Chaetomium thermophilum CTHT_0008950 Uncharacterized protein

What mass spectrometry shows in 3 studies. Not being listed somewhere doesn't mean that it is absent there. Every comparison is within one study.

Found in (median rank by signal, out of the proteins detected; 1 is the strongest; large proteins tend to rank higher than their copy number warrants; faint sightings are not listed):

mycelium — no. 1500 of 3700 (1 study)
cultured cells — no. 2800 of 5000 (1 study)

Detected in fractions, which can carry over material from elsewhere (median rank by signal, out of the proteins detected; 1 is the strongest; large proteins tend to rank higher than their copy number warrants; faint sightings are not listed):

cultured cells, high-molecular-weight SEC fractions — no. 550 of 3000 (1 study)